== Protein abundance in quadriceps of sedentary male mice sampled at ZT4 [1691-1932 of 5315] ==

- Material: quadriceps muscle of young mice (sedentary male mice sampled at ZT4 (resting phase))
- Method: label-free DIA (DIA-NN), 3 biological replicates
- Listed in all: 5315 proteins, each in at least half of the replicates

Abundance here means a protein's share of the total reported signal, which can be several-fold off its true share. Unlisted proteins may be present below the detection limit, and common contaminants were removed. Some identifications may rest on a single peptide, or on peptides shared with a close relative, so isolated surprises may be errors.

rank	gene name	protein id	protein	amount (ppm)	found in
1691	Mfap4	Q9D1H9	Microfibril-associated glycoprotein 4	19	3/3
1692	Tor1aip1	Q921T2	Torsin-1A-interacting protein 1	19	3/3
1693	Eif3e	P60229	Eukaryotic translation initiation factor 3 subunit E	19	3/3
1694	Nudcd3	Q8R1N4	NudC domain-containing protein 3	19	3/3
1695	Rras	P10833	Ras-related protein R-Ras	19	3/3
1696	Pgm2l1	Q8CAA7	Glucose 1,6-bisphosphate synthase	18	3/3
1697	S100a4	P07091	Protein S100-A4	18	3/3
1698	Clasp1	A0A087WQF1	CLIP-associating protein 1	18	3/3
1699	Hdhd5	Q91WM2	Haloacid dehalogenase-like hydrolase domain-containing 5	18	3/3
1700	Copb1	Q9JIF7	Coatomer subunit beta	18	3/3
1701	Dynlrb1	P62627	Dynein light chain roadblock-type 1	18	3/3
1702	Emc7	Q9EP72	Endoplasmic reticulum membrane protein complex subunit 7	18	3/3
1703	Gng5	Q80SZ7	Guanine nucleotide-binding protein G(I)/G(S)/G(O) subunit gamma-5	18	3/3
1704	Dip2c	B2RQ71	Dip2c protein	18	3/3
1705	Fam210a	Q8BGY7	Protein FAM210A	18	3/3
1706	Mob1b/Mob1a	Q8BPB0	MOB kinase activator 1B	18	3/3
1707	Pin1	Q9QUR7	Peptidyl-prolyl cis-trans isomerase NIMA-interacting 1	18	3/3
1708	Pfdn2	O70591	Prefoldin subunit 2	18	3/3
1709	Agpat3	Q9D517	1-acyl-sn-glycerol-3-phosphate acyltransferase gamma	18	3/3
1710	Ddx19a	Q61655	ATP-dependent RNA helicase DDX19A	18	3/3
1711	Hnrnpf	Q9Z2X1	Heterogeneous nuclear ribonucleoprotein F	18	3/3
1712	Ppp5c	Q60676	Serine/threonine-protein phosphatase 5	18	3/3
1713	Afg3l2	Q8JZQ2	Mitochondrial inner membrane m-AAA protease component AFG3L2	18	3/3
1714	Fetub	Q9QXC1	Fetuin-B	18	3/3
1715	Ube2g1	P62254	Ubiquitin-conjugating enzyme E2 G1	18	3/3
1716	Txndc12	Q9CQU0	Thioredoxin domain-containing protein 12	18	3/3
1717	Tmx1	Q8VBT0	Thioredoxin-related transmembrane protein 1	18	3/3
1718	Ptma	P26350	Prothymosin alpha	18	3/3
1719	Rala	P63321	Ras-related protein Ral-A	18	3/3
1720	Nenf	Q9CQ45	Neudesin	18	3/3
1721	U2surp	Q6NV83	U2 snRNP-associated SURP motif-containing protein	18	3/3
1722	Hspa1a	Q61696	Heat shock 70 kDa protein 1A	18	3/3
1723	Timm9	Q9WV98	Mitochondrial import inner membrane translocase subunit Tim9	18	3/3
1724	Msra	Q9D6Y7	Mitochondrial peptide methionine sulfoxide reductase	18	3/3
1725	Ube2b	P63147	Ubiquitin-conjugating enzyme E2 B	18	3/3
1726	Nos1	F8WGF2	Nitric oxide synthase 1	18	3/3
1727	Fermt2	Q8CIB5	Fermitin family homolog 2	18	3/3
1728	Kdm1a	Q6ZQ88	Lysine-specific histone demethylase 1A	18	3/3
1729	Grn	P28798	Progranulin	18	3/3
1730	Scn4a	Q9ER60	Sodium channel protein type 4 subunit alpha	18	3/3
1731	Plg	P20918	Plasminogen	18	3/3
1732	Tsfm	Q9CZR8	Elongation factor Ts, mitochondrial	18	3/3
1733	Gng12	Q9DAS9	Guanine nucleotide-binding protein G(I)/G(S)/G(O) subunit gamma-12	18	3/3
1734	Tmem38b	Q9DAV9	Trimeric intracellular cation channel type B	18	3/3
1735	Lims1	E9QP62	LIM and senescent cell antigen-like-containing domain protein	18	3/3
1736	Gtpbp4	Q99ME9	GTP-binding protein 4	18	3/3
1737	Psma3	O70435	Proteasome subunit alpha type-3	18	3/3
1738	Cavin3	Q91VJ2	Caveolae-associated protein 3	18	3/3
1739	Htra2	Q9JIY5	Serine protease HTRA2, mitochondrial	18	3/3
1740	Fntb	Q8K2I1	Protein farnesyltransferase subunit beta	18	3/3
1741	Capza1	Q3UAS2	F-actin-capping protein subunit alpha	18	3/3
1742	Cast	P51125	Calpastatin	18	3/3
1743	Shmt1	P50431	Serine hydroxymethyltransferase, cytosolic	18	3/3
1744	Nexn	G4W8R2	Nexilin alpha	18	3/3
1745	Uqcc1	Q9CWU6	Ubiquinol-cytochrome c reductase complex assembly factor 1	18	3/3
1746	Ubap2l	Q80X50	Ubiquitin-associated protein 2-like	18	3/3
1747	Slc27a1	Q60714	Long-chain fatty acid transport protein 1	18	3/3
1748	Smyd2	Q8R5A0	N-lysine methyltransferase SMYD2	18	3/3
1749	Rragd	Q7TT45	Ras-related GTP-binding protein D	18	3/3
1750	Coro1b	Q9WUM3	Coronin-1B	18	3/3
1751	Rbbp7	Q60973	Histone-binding protein RBBP7	17	3/3
1752	Gsk3b	Q9WV60	Glycogen synthase kinase-3 beta	17	3/3
1753	Dnm2	P39054	Dynamin-2	17	3/3
1754	Stmp1	P0DP99	Short transmembrane mitochondrial protein 1	17	2/3
1755	Naa50	Q6PGB6	N-alpha-acetyltransferase 50	17	3/3
1756	Lamtor3	O88653	Ragulator complex protein LAMTOR3	17	3/3
1757	Pter	Q60866	N-acetyltaurine hydrolase	17	3/3
1758	Oard1	Q8R5F3	ADP-ribose glycohydrolase OARD1	17	3/3
1759	Hyou1	Q9JKR6	Hypoxia up-regulated protein 1	17	3/3
1760	Trappc12	Q8K2L8	Trafficking protein particle complex subunit 12	17	3/3
1761	Vps36	Q91XD6	Vacuolar protein-sorting-associated protein 36	17	3/3
1762	Eif2b1	Q99LC8	Translation initiation factor eIF2B subunit alpha	17	3/3
1763	Lzic	Q8K3C3	Protein LZIC	17	3/3
1764	Tapt1	Q4VBD2	Transmembrane anterior posterior transformation protein 1	17	3/3
1765	Klc2	D3YXZ3	Kinesin light chain	17	3/3
1766	Fdx1	P46656	Adrenodoxin, mitochondrial	17	3/3
1767	Ccdc47	Q9D024	PAT complex subunit CCDC47	17	3/3
1768	Lnpk	Q7TQ95	Endoplasmic reticulum junction formation protein lunapark	17	3/3
1769	Ube4a	G3X9Y5	Ubiquitin conjugation factor E4	17	3/3
1770	Usp10	P52479	Ubiquitin carboxyl-terminal hydrolase 10	17	3/3
1771	Actl6a	Q9Z2N8	Actin-like protein 6A	17	3/3
1772	Lhpp	Q9D7I5	Phospholysine phosphohistidine inorganic pyrophosphate phosphatase	17	3/3
1773	Phlda3	Q9WV95	Pleckstrin homology-like domain family A member 3	17	3/3
1774	Stat5b	P42232	Signal transducer and activator of transcription 5B	17	3/3
1775	Pals2	Q9JLB0	Protein PALS2	17	3/3
1776	Usp9x	P70398	Ubiquitin carboxyl-terminal hydrolase 9X	17	3/3
1777	Pitrm1	Q8K411	Presequence protease, mitochondrial	17	3/3
1778	Osbp	Q3B7Z2	Oxysterol-binding protein 1	17	3/3
1779	Lancl2	Q9JJK2	LanC-like protein 2	17	3/3
1780	Atad1	Q9D5T0	Outer mitochondrial transmembrane helix translocase	17	3/3
1781	Steap3	A0A0R4J1G9	STEAP family member 3	17	3/3
1782	Smtn	Q9D7A0	Smoothelin	17	3/3
1783	Csk	P41241	Tyrosine-protein kinase CSK	17	3/3
1784	Psme1	P97371	Proteasome activator complex subunit 1	17	3/3
1785	Ap2a2	P17427	AP-2 complex subunit alpha-2	17	3/3
1786	Psma5	Q9Z2U1	Proteasome subunit alpha type-5	17	3/3
1787	Arpc1a	Q9R0Q6	Actin-related protein 2/3 complex subunit 1A	17	3/3
1788	Snrpd3	P62320	Small nuclear ribonucleoprotein Sm D3	17	3/3
1789	Abcb8	Q9CXJ4	Mitochondrial potassium channel ATP-binding subunit	17	3/3
1790	Myl9	Q9CQ19	Myosin regulatory light polypeptide 9	17	3/3
1791	Serpina3n	Q91WP6	Serine protease inhibitor A3N	17	3/3
1792	Sgcb	P82349	Beta-sarcoglycan	17	3/3
1793	Tnpo2	Q99LG2	Transportin-2	17	3/3
1794	Kras	Q5J7N1	small monomeric GTPase	17	3/3
1795	Kcna7	Q17ST2	Potassium voltage-gated channel subfamily A member 7	17	3/3
1796	Hnrnpll	Q921F4	Heterogeneous nuclear ribonucleoprotein L-like	17	3/3
1797	Rpl9	P51410	Large ribosomal subunit protein uL6	17	3/3
1798	Brcc3	P46737	Lys-63-specific deubiquitinase BRCC36	17	3/3
1799	Naa25	Q8BWZ3	N-alpha-acetyltransferase 25, NatB auxiliary subunit	17	3/3
1800	Usp2	O88623	Ubiquitin carboxyl-terminal hydrolase 2	17	3/3
1801	Sec24a	Q3U2P1	Protein transport protein Sec24A	17	3/3
1802	Tars1	Q9D0R2	Threonine--tRNA ligase 1, cytoplasmic	17	3/3
1803	Rab39a	Q8BHD0	Ras-related protein Rab-39A	17	3/3
1804	Snap29	Q9ERB0	Synaptosomal-associated protein 29	17	3/3
1805	Srp54	P14576	Signal recognition particle subunit SRP54	17	3/3
1806	Tgfbi	P82198	Transforming growth factor-beta-induced protein ig-h3	17	3/3
1807	Srpra	Q9DBG7	Signal recognition particle receptor subunit alpha	17	3/3
1808	Vps4a	Q8VEJ9	Vacuolar protein sorting-associated protein 4A	17	3/3
1809	Rabggta	Q9JHK4	Geranylgeranyl transferase type-2 subunit alpha	17	3/3
1810	Lcmt1	A2RTH5	Leucine carboxyl methyltransferase 1	17	3/3
1811	Tatdn3	Q3U1C6	Putative deoxyribonuclease TATDN3	17	2/3
1812	Gopc	Q8BH60	Golgi-associated PDZ and coiled-coil motif-containing protein	17	3/3
1813	Parp3	Q3ULW8	Protein mono-ADP-ribosyltransferase PARP3	17	3/3
1814	Srprb	P47758	Signal recognition particle receptor subunit beta	17	3/3
1815	Bckdk	O55028	Branched-chain alpha-ketoacid dehydrogenase kinase	17	3/3
1816	Sh3kbp1	Q8R550	SH3 domain-containing kinase-binding protein 1	17	3/3
1817	Szrd1	Q6NXN1	SUZ RNA-binding domain-containing	16	3/3
1818	Map2k2	Q63932	Dual specificity mitogen-activated protein kinase kinase 2	16	3/3
1819	Lmod3	E9QA62	Leiomodin-3	16	3/3
1820	Sf3b3	Q921M3	Splicing factor 3B subunit 3	16	3/3
1821	Ddx21	Q9JIK5	Nucleolar RNA helicase 2	16	3/3
1822	Myl12a	Q6ZWQ9	Myosin, light chain 12A, regulatory, non-sarcomeric	16	3/3
1823	Oxsm	Q9D404	3-oxoacyl-[acyl-carrier-protein] synthase, mitochondrial	16	3/3
1824	Supv3l1	Q80YD1	ATP-dependent RNA helicase SUPV3L1, mitochondrial	16	3/3
1825	Mydgf	Q9CPT4	Myeloid-derived growth factor	16	3/3
1826	Afm	O89020	Afamin	16	3/3
1827	Fkbp4	P30416	Peptidyl-prolyl cis-trans isomerase FKBP4	16	3/3
1828	Zmpste24	Q80W54	CAAX prenyl protease 1 homolog	16	3/3
1829	Thnsl1	Q8BH55	Threonine synthase-like 1	16	3/3
1830	Cacng6	Q8VHW3	Voltage-dependent calcium channel gamma-6 subunit	16	3/3
1831	Txn2	P97493	Thioredoxin, mitochondrial	16	3/3
1832	Dguok	Q9QX60	Deoxyguanosine kinase, mitochondrial	16	3/3
1833	CEFIP	D3Z1D3	Cardiac-enriched FHL2-interacting protein	16	3/3
1834	Colgalt1	Q8K297	Procollagen galactosyltransferase 1	16	3/3
1835	Ap2m1	P84091	AP-2 complex subunit mu	16	3/3
1836	Sirt5	Q8K2C6	NAD-dependent protein deacylase sirtuin-5, mitochondrial	16	3/3
1837	Ckb	Q04447	Creatine kinase B-type	16	3/3
1838	Elavl1	P70372	ELAV-like protein 1	16	3/3
1839	Fam120c	Q8C3F2	Constitutive coactivator of PPAR-gamma-like protein 2	16	3/3
1840	Ddx6	P54823	Probable ATP-dependent RNA helicase DDX6	16	3/3
1841	Trim54	Q9ERP3	Tripartite motif-containing protein 54	16	3/3
1842	Csde1	Q91W50	Cold shock domain-containing protein E1	16	3/3
1843	Hdlbp	Q8VDJ3	Vigilin	16	3/3
1844	Ap2s1	P62743	AP-2 complex subunit sigma	16	3/3
1845	Mob2	Q8VI63	MOB kinase activator 2	16	3/3
1846	Ndufaf2	Q59J78	NADH dehydrogenase [ubiquinone] 1 alpha subcomplex assembly factor 2	16	3/3
1847	Mecr	Q9DCS3	Enoyl-[acyl-carrier-protein] reductase, mitochondrial	16	3/3
1848	Plaa	P27612	Phospholipase A-2-activating protein	16	3/3
1849	Slc39a7	Q31125	Zinc transporter SLC39A7	16	3/3
1850	Epm2aip1	Q8VEH5	EPM2A-interacting protein 1	16	3/3
1851	Stk39	Q9Z1W9	STE20/SPS1-related proline-alanine-rich protein kinase	16	3/3
1852	Edc4	G5E896	Enhancer of mRNA-decapping protein 4	16	3/3
1853	Akt1	P31750	RAC-alpha serine/threonine-protein kinase	16	3/3
1854	Tomm70	Q9CZW5	Mitochondrial import receptor subunit TOM70	16	3/3
1855	Exoc1	Q8R3S6	Exocyst complex component 1	16	3/3
1856	Mapre1	Q61166	Microtubule-associated protein RP/EB family member 1	16	3/3
1857	Nsf	P46460	Vesicle-fusing ATPase	16	3/3
1858	Opa3	Q505D7	Optic atrophy 3 protein homolog	16	3/3
1859	Rpa1	Q8VEE4	Replication protein A 70 kDa DNA-binding subunit	16	3/3
1860	Tom1l2	Q5SRX1	TOM1-like protein 2	16	3/3
1861	Uba3	Q8C878	NEDD8-activating enzyme E1 catalytic subunit	16	3/3
1862	Nudt3	Q9JI46	Diphosphoinositol polyphosphate phosphohydrolase 1	16	3/3
1863	Vmp1	Q99KU0	Vacuole membrane protein 1	16	3/3
1864	Xpnpep1	Q3UE92	Xaa-Pro aminopeptidase 1	16	3/3
1865	Hook3	Q8BUK6	Protein Hook homolog 3	16	3/3
1866	Abcb7	Q61102	Iron-sulfur clusters transporter ABCB7, mitochondrial	16	3/3
1867	Emc2	Q9CRD2	ER membrane protein complex subunit 2	16	3/3
1868	Set	Q9EQU5	Protein SET	16	3/3
1869	Copa	Q8CIE6	Coatomer subunit alpha	16	3/3
1870	Gnaq	P21279	Guanine nucleotide-binding protein G(q) subunit alpha	16	3/3
1871	FAM120A	Q6A0A9	Constitutive coactivator of PPAR-gamma-like protein 1	16	3/3
1872	Timm50	Q9D880	Mitochondrial import inner membrane translocase subunit TIM50	16	3/3
1873	Prnp	P04925	Major prion protein	16	3/3
1874	Ucp3	P56501	Putative mitochondrial transporter UCP3	16	3/3
1875	Rpa3	Q9CQ71	Replication protein A 14 kDa subunit	16	3/3
1876	Fkbp9	Q9Z247	Peptidyl-prolyl cis-trans isomerase FKBP9	16	3/3
1877	Ctbp1	O88712	C-terminal-binding protein 1	16	3/3
1878	Timm10	P62073	Mitochondrial import inner membrane translocase subunit Tim10	15	3/3
1879	Q8VE95	Q8VE95	UPF0598 protein C8orf82 homolog	15	3/3
1880	Tmem126a	Q9D8Y1	Transmembrane protein 126A	15	3/3
1881	Prkcsh	O08795	Glucosidase 2 subunit beta	15	3/3
1882	Kng2	Q6S9I0	Kininogen 2	15	3/3
1883	Prorsd1	Q9D820	Prolyl-tRNA synthetase associated domain-containing protein 1	15	3/3
1884	Ide	Q8CGB9	Insulin-degrading enzyme	15	3/3
1885	Usp25	P57080	Ubiquitin carboxyl-terminal hydrolase 25	15	3/3
1886	Map1lc3b	Q9CQV6	Microtubule-associated protein 1 light chain 3 beta	15	3/3
1887	Cdk5	P49615	Cyclin-dependent kinase 5	15	3/3
1888	Tmed4	Q8R1V4	Transmembrane emp24 domain-containing protein 4	15	3/3
1889	F13a1	Q8BH61	Coagulation factor XIII A chain	15	3/3
1890	Myh14	Q6URW6	Myosin-14	15	3/3
1891	Rbx1	P62878	E3 ubiquitin-protein ligase RBX1	15	3/3
1892	S100a13	P97352	Protein S100-A13	15	3/3
1893	Slc35b1	P97858	Solute carrier family 35 member B1	15	3/3
1894	Igtp	Q9DCE9	Immunity-related GTPase family M protein 3	15	3/3
1895	Serpina6	Q06770	Corticosteroid-binding globulin	15	3/3
1896	Xrcc5	P27641	X-ray repair cross-complementing protein 5	15	3/3
1897	Atxn10	P28658	Ataxin-10	15	3/3
1898	Rer1	Q9CQU3	Protein RER1	15	3/3
1899	Tmed1	Q3V009	Transmembrane emp24 domain-containing protein 1	15	3/3
1900	Csf1r	P09581	Macrophage colony-stimulating factor 1 receptor	15	3/3
1901	Ppp6r1	Q7TSI3	Serine/threonine-protein phosphatase 6 regulatory subunit 1	15	3/3
1902	Mief2	Q5NCS9	Mitochondrial dynamics protein MID49	15	3/3
1903	Tma7	Q8K003	Translation machinery-associated protein 7	15	3/3
1904	Cacybp	Q9CXW3	Calcyclin-binding protein	15	3/3
1905	Ccdc43	Q9CR29	Coiled-coil domain-containing protein 43	15	3/3
1906	Aqp1	Q02013	Aquaporin-1	15	3/3
1907	Hspbp1	Q99P31	Hsp70-binding protein 1	15	3/3
1908	Hscb	A0A0R4J0T0	Iron-sulfur cluster co-chaperone protein HscB	15	3/3
1909	Nomo1	Q6GQT9	BOS complex subunit NOMO1	15	3/3
1910	Myoc	O70624	Myocilin	15	3/3
1911	Ube3a	O08759	Ubiquitin-protein ligase E3A	15	3/3
1912	E0CYV9	E0CYV9	Uncharacterized protein C4orf54 homolog	15	3/3
1913	Magt1	Q9CQY5	Dolichyl-diphosphooligosaccharide--protein glycosyltransferase subunit MAGT1	15	3/3
1914	Zyg11b	Q3UFS0	Protein zyg-11 homolog B	15	3/3
1915	Gbf1	Q6DFZ1	Golgi-specific brefeldin A-resistance guanine nucleotide exchange factor 1	15	3/3
1916	Ube2r2	Q6ZWZ2	Ubiquitin-conjugating enzyme E2 R2	15	3/3
1917	Maoa	Q64133	Amine oxidase [flavin-containing] A	15	3/3
1918	Picalm	Q570Z8	Phosphatidylinositol-binding clathrin assembly protein	15	3/3
1919	Map1lc3a	Q91VR7	Microtubule-associated protein 1 light chain 3 alpha	15	3/3
1920	Mtm1	Q9Z2C5	Myotubularin	15	3/3
1921	Cul1	Q9WTX6	Cullin-1	15	3/3
1922	Cluh	A0A0R4J140	Clustered mitochondria protein homolog	15	3/3
1923	Bpnt2	Q80V26	Golgi-resident adenosine 3',5'-bisphosphate 3'-phosphatase	15	3/3
1924	Ranbp1	P34022	Ran-specific GTPase-activating protein	15	3/3
1925	Mreg	Q6NVG5	Melanoregulin	15	2/3
1926	Uso1	Q9Z1Z0	General vesicular transport factor p115	15	3/3
1927	Tsg101	Q61187	Tumor susceptibility gene 101 protein	15	3/3
1928	Rpl32	P62911	Large ribosomal subunit protein eL32	15	3/3
1929	Pitpnb	Q8JZZ5	Phosphatidylinositol transfer protein beta isoform	15	3/3
1930	Ppme1	Q8BVQ5	Protein phosphatase methylesterase 1	15	3/3
1931	Neu2	Q9JMH3	Sialidase-2	15	3/3
1932	Gga1	Q8R0H9	ADP-ribosylation factor-binding protein GGA1	15	3/3